**Protein changes after deleting elongation factor P (efp) in Corynebacterium glutamicum ATCC 13032**

Whole-cell proteomes of a Corynebacterium glutamicum ATCC 13032 strain lacking the efp gene were compared with the wild type. Elongation factor P helps ribosomes get past runs of consecutive prolines, which otherwise cause translational stalling. Because some regulators contain such motifs, losing EF-P can also change the levels of proteins that lack them.

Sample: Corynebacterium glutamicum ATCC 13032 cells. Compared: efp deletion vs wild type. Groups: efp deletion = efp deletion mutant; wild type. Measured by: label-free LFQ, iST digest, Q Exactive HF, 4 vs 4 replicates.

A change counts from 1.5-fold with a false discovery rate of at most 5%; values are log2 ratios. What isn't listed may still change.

Of 1196 proteins compared, 23 were higher and 60 lower in “efp deletion” than in “wild type”.

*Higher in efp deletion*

| symbol | protein id | protein | log2 fold change | replicates agreeing |
| --- | --- | --- | --- | --- |
| infC | Q8NQP8 | Translation initiation factor IF-3 | +1.2 | 4/4 |
| Cgl1283 | Q8NQY8 | Lipoprotein | +1.1 | 4/4 |
| era | Q8NNB9 | GTPase Era | +1.1 | 4/4 |
| Cgl0241 | Q8NTR1 | Suppressor of fused-like domain-containing protein | +1.1 | 2/2 |
| Cgl0985 | Q8NRR0 | Secreted protein | +1.0 | 4/4 |
| Cgl2606 | Q8NMG9 | Two-component system, sensory transduction histidine kinases | +0.9 | 4/4 |
| Cgl1449 | Q8NQI5 | Uncharacterized CBS domain-containing proteins | +0.8 | 4/4 |
| Cgl1823 | Q8NPI9 | Periplasmic serine proteases (ClpP class) | +0.8 | 4/4 |
| Cgl1375 | Q8NQQ1 | Zn-dependent hydrolases, including glyoxylases | +0.8 | 4/4 |
| Cgl0320 | Q8NTI7 | Zn-dependent hydrolases, including glyoxylases | +0.8 | 4/4 |
| Cgl1264 | Q8NR03 | Predicted glutathione S-transferase | +0.7 | 4/4 |
| Cgl2624 | Q8NMF3 | Trehalose-6-phosphate synthase | +0.7 | 4/4 |
| Cgl0825 | Q8NS54 | rRNA methylases | +0.7 | 4/4 |
| galE | Q45291 | UDP-glucose 4-epimerase | +0.7 | 4/4 |
| Cgl2392 | Q8NN21 | Acetyl-CoA acetyltransferases | +0.6 | 4/4 |
| Cgl2819 | Q8NLW7 | Uncharacterized BCR | +0.6 | 4/4 |
| pat | Q8NTT4 | Aromatic amino acid aminotransferase | +0.6 | 4/4 |
| cg2042 | Q8NPJ0 | Uncharacterized protein Cgl1822/cg2042 | +0.6 | 4/4 |
| Cgl0915 | Q8NRX6 | Uncharacterized ACR | +0.6 | 4/4 |
| Cgl0774 | Q8NSA5 | TIGR02569 family protein | +0.6 | 4/4 |
| clpP2 | Q8NN01 | ATP-dependent Clp protease proteolytic subunit 2 | +0.6 | 4/4 |
| uvrA | Q8NQQ0 | UvrABC system protein A | +0.6 | 4/4 |
| cmk | Q8NQK7 | Cytidylate kinase | +0.6 | 4/4 |

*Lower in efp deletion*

| gene | accession | protein | log2 fold change | replicates agreeing |
| --- | --- | --- | --- | --- |
| Cgl2309 | Q8NN95 | PLP-dependent aminotransferase and cystathionine beta-lyase | -2.4 | 4/4 |
| gpmA | Q8NTA5 | 2,3-bisphosphoglycerate-dependent phosphoglycerate mutase | -2.0 | 4/4 |
| Cgl2440 | Q8NMX3 | FAD-dependent urate hydroxylase HpyO/Asp monooxygenase CreE-like FAD/NAD(P)-binding domain-containing protein | -1.9 | 4/4 |
| ispG | Q8NP12 | 4-hydroxy-3-methylbut-2-en-1-yl diphosphate synthase (flavodoxin) | -1.9 | 4/4 |
| Cgl0034 | Q8NUA5 | Peptidyl-prolyl cis-trans isomerase | -1.7 | 4/4 |
| Cgl0786 | Q8NS93 | UPF0182 protein Cgl0786/cg0896 | -1.6 | 4/4 |
| Cgl2239 | Q8NNG5 | Predicted phosphatases | -1.6 | 3/3 |
| Cgl0099 | Q8NU48 | NAD-dependent aldehyde dehydrogenases | -1.5 | 3/3 |
| Cgl2838 | Q8NLU8 | Hemoglobin-like flavoprotein | -1.4 | 4/4 |
| valS | Q8NN37 | Valine--tRNA ligase | -1.4 | 4/4 |
| Cgl2722 | Q8NM58 | Uncharacterized protein | -1.4 | 4/4 |
| cobT | Q8NNJ8 | Nicotinate-nucleotide--dimethylbenzimidazole phosphoribosyltransferase | -1.4 | 4/4 |
| Cgl2297 | Q8NNA7 | 4-alpha-glucanotransferase | -1.3 | 4/4 |
| Cgl2723 | Q8NM57 | Tubulin-like protein | -1.2 | 4/4 |
| Cgl0121 | Q8NU28 | Transcriptional regulators | -1.1 | 4/4 |
| Cgl0703 | Q8NSH2 | DUF3151 domain-containing protein | -1.1 | 4/4 |
| purF | Q8NMI9 | Amidophosphoribosyltransferase | -1.0 | 4/4 |
| Cgl1559 | Q8NQ80 | Putative aromatic ring hydroxylating enzyme | -1.0 | 4/4 |
| Cgl0742 | Q8NSD4 | Nucleoside-diphosphate-sugar pyrophosphorylases involved in lipopolysaccharide biosynthesis/translation initiation factor eIF2B subunits | -1.0 | 4/4 |
| Cgl0689 | H7C7K2 | Pyruvate carboxylase | -1.0 | 4/4 |
| Cgl1189 | Q8NR68 | Anaerobic dehydrogenases, typically selenocysteine-containing | -1.0 | 4/4 |
| Cgl0529 | Q8NSY6 | Anaerobic dehydrogenases, typically selenocysteine-containing | -0.9 | 3/3 |
| Cgl0761 | Q8NSB5 | HAD family hydrolase | -0.9 | 4/4 |
| Cgl1261 | H7C7J7 | Predicted oxidoreductases (Related to aryl-alcohol dehydrogenases) | -0.9 | 4/4 |
| Cgl2035 | Q8NNZ2 | ABC-type Fe3+-siderophores transport systems, periplasmic components | -0.9 | 4/4 |
| adk | P49973 | Adenylate kinase | -0.8 | 4/4 |
| guaA | Q8NSR1 | GMP synthase [glutamine-hydrolyzing] | -0.8 | 4/4 |
| Cgl2709 | Q8NM70 | Uncharacterized NAD(FAD)-dependent dehydrogenases | -0.8 | 4/4 |
| Cgl2508 | Q8NMQ7 | Metal-dependent hydrolases of the beta-lactamase superfamily III | -0.8 | 4/4 |
| Cgl0336 | Q8NTH1 | ABC-type Fe3+-siderophores transport systems, periplasmic components | -0.8 | 4/4 |
| Cgl0654 | Q8NSL6 | Carbon starvation protein, predicted membrane protein | -0.8 | 4/4 |
| acn | Q8NQ98 | Aconitate hydratase A | -0.8 | 4/4 |
| aroG | P35170 | Phospho-2-dehydro-3-deoxyheptonate aldolase | -0.8 | 3/3 |
| Cgl2251 | Q8NNF3 | Uncharacterized BCR | -0.8 | 4/4 |
| pckG | Q9AEM1 | Phosphoenolpyruvate carboxykinase [GTP] | -0.8 | 4/4 |
| Cgl2439 | Q8NMX4 | ABC-type transporter, periplasmic component | -0.8 | 4/4 |
| Cgl2459 | Q8NMV5 | ABC-type transporter, permease components | -0.8 | 4/4 |
| dxr | Q8NP10 | 1-deoxy-D-xylulose 5-phosphate reductoisomerase | -0.7 | 4/4 |
| leuA | P42455 | 2-isopropylmalate synthase | -0.7 | 4/4 |
| Cgl0187 | Q8NTW5 | Hypothetical membrane protein | -0.7 | 4/4 |
| Cgl2446 | Q79VD9 | Cystathionine beta-lyases/cystathionine gamma-synthases | -0.7 | 4/4 |
| Cgl2358 | Q8NN55 | Xanthine/uracil permeases | -0.7 | 4/4 |
| ispH | Q8NRM2 | 4-hydroxy-3-methylbut-2-enyl diphosphate reductase | -0.7 | 4/4 |
| Cgl2718 | Q8NM62 | Double-GTPase 2 domain-containing protein | -0.7 | 4/4 |
| Cgl3069 | Q8NL80 | Restriction enzymes type I helicase subunits and related helicases | -0.7 | 4/4 |
| pdxS | P82134 | Pyridoxal 5'-phosphate synthase subunit PdxS | -0.7 | 4/4 |
| metXA | O68640 | Homoserine O-acetyltransferase | -0.6 | 4/4 |
| Cgl2721 | Q8NM59 | Uncharacterized protein | -0.6 | 4/4 |
| Cgl0408 | Q8NT99 | Exopolyphosphatase | -0.6 | 4/4 |
| atpD | P42464 | ATP synthase subunit beta | -0.6 | 4/4 |

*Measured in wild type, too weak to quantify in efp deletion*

| gene name | protein id | protein | replicates detected |
| --- | --- | --- | --- |
| efp | Q45288 | Elongation factor P | 4/4 |
| Cgl1117 | Q8NRD5 | Predicted glycosyltransferases | 4/4 |
| metE | Q8NRB3 | 5-methyltetrahydropteroyltriglutamate--homocysteine methyltransferase | 4/4 |
| Cgl2724 | Q8NM56 | Hypothetical membrane protein | 4/4 |
| Cgl2785 | Q8NM01 | Coenzyme F420-dependent N5,N10-methylene tetrahydromethanopterin reductase and related flavin-dependent oxidoreductases | 4/4 |
| Cgl3027 | Q8NLB5 | Na+/H+-dicarboxylate symporters | 4/4 |
| Cgl2995 | Q8NLE7 | Membrane-fusion protein | 4/4 |
| Cgl0030 | Q8NUA9 | ABC-type transporter, periplasmic component | 4/4 |
| Cgl1251 | Q8NR13 | Transcriptional regulators | 4/4 |
| lcpB | Q8NLN8 | Probable cell wall biosynthesis protein LcpB | 4/4 |

Elongation factor P itself was not detected in the deletion strain, which confirms the knockout. Several enzymes of methionine synthesis are lower or not detected in the mutant, including metE, homoserine O-acetyltransferase and cystathionine beta-lyase-like proteins. Valyl-tRNA synthetase and phosphoglycerate mutase also fall.